== rpsS Small ribosomal subunit protein uS19, Akkermansia muciniphila [B2UMT6] ==

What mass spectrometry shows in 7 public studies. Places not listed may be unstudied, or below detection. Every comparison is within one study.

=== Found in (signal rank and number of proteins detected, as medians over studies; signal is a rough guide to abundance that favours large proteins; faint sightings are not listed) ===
• feces (Mus musculus with Bacteroides caecimuris with Akkermansia muciniphila)	rank 200 of 3900 (1 study)
• cultured cells	rank 150 of 1400 (5 studies, 30 to 380)

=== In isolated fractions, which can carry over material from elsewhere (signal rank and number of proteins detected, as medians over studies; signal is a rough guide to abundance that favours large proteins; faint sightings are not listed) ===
• cultured cells, EV-free supernatant	rank 66 of 1000 (1 study)
• cultured cells, extracellular vesicles	rank 130 of 1400 (2 studies, 71 to 200)